== Plasmodium falciparum Insulinase, putative (PF3D7_1118300) [Q8III5] ==

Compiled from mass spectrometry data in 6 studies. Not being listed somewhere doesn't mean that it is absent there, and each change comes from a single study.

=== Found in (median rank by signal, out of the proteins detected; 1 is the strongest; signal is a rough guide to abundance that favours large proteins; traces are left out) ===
  asexual blood stage (Plasmodium falciparum with Homo sapiens) | no. 480 of 5900 (1 study)
  cultured cells | no. 460 of 3800 (2 studies, 310 to 600)
  cultured cells (Plasmodium falciparum with Homo sapiens) | no. 550 of 2500 (1 study)
  stage V gametocytes | no. 760 of 2300 (1 study)
  gametocytes | no. 1800 of 4300 (1 study)

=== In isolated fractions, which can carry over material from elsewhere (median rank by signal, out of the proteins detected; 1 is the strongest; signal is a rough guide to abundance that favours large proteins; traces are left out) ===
  gametocytes, 45-60% sucrose fraction | no. 380 of 1700 (1 study)